110676462 (SAP domain-containing protein), Aedes aegypti

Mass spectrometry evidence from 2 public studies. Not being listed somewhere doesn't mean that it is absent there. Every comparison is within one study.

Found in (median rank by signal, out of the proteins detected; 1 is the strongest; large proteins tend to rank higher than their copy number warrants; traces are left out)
  adult female | no. 210 of 450 (1 study)
  larva | no. 310 of 860 (1 study)
  testis (Aedes aegypti with Wolbachia pipientis) | no. 940 of 2400 (1 study)

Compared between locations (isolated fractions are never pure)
  early embryo vs testis — Aedes aegypti — quantified only in testis (n=3)